**stc (Protein shuttle craft), Drosophila melanogaster [P40798]**

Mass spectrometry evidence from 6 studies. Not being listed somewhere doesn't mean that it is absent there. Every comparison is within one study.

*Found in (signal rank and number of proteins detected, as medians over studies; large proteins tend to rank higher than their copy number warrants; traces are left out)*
- testis — #2900 of 5700 (1 study)
- S2R+ cells — #3000 of 4300 (1 study)

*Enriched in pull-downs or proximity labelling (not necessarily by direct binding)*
- anti-protein A pull-downs from cryo-milled Drosophila melanogaster embryos | NTAP-Ph pull-down vs mock pull-down | 2.9-fold (n=3)
- anti-GFP pull-downs from ovaries of transgenic Drosophila melanogaster flies | Hrp48-GFP pull-down vs GFP alone | 32-fold (n=3)
- anti-GFP pull-downs from ovaries of transgenic Drosophila melanogaster flies | Vasa-GFP pull-down vs GFP alone | 88-fold (n=3)
- oligo-dT polyA+ RNA pull-downs from Drosophila S2 cells | UV crosslinked vs non-crosslinked | 16-fold (n=3)
- anti-GFP pull-downs from Drosophila S2 cells vs anti-GFP pull-downs from Drosophila S2 cells expressing GFP | detour:GFP pull-down vs GFP alone | quantified only in detour:GFP (n=3)